Effect of the menin-MLL inhibitor VTP-50469 on Menin-GFP interaction partners in human MOLM-13 leukemia cells

VTP-50469 is a small molecule that occupies the central pocket of menin, where the N-terminus of MLL (KMT2A) binds. It blocks menin's interaction with MLL fusion proteins in MLL-rearranged leukemia. JUND binds menin through a motif similar to MLL's. In MLL-rearranged MOLM-13 acute myeloid leukemia cells expressing inducible GFP-tagged menin, Menin-GFP was pulled down from nuclear extracts of treated and untreated cells and its co-purifying proteins compared.

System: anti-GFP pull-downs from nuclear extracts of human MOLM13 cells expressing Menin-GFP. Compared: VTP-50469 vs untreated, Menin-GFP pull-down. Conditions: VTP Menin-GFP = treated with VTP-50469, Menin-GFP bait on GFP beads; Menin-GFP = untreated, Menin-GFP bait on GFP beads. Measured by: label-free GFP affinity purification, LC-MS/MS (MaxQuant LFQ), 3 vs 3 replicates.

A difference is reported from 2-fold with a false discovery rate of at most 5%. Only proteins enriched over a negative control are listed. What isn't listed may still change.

Of 702 proteins tested, none was higher and 6 lower in “VTP Menin-GFP” than in “Menin-GFP”.

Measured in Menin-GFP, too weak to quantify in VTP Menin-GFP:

| gene | accession | protein | replicates detected |
| --- | --- | --- | --- |
| JUND | P17535 | Transcription factor JunD | 3/3 |
| KMT2A | Q03164 | Histone-lysine N-methyltransferase 2A | 3/3 |
| MSRA | Q9UJ68 | Mitochondrial peptide methionine sulfoxide reductase | 3/3 |
| AKAP8L | Q9ULX6 | A-kinase anchor protein 8-like | 3/3 |
| PHLDA2 | Q53GA4 | Pleckstrin homology-like domain family A member 2 | 3/3 |
| RBPJ | Q06330 | Recombining binding protein suppressor of hairless | 3/3 |

KMT2A and JUND, both of which bind the pocket targeted by the drug, are not detected in pull-downs from treated cells, in line with displacement by the inhibitor. The bait itself was recovered at lower levels after treatment, so part of the loss of weaker partners may reflect less menin captured rather than disrupted binding.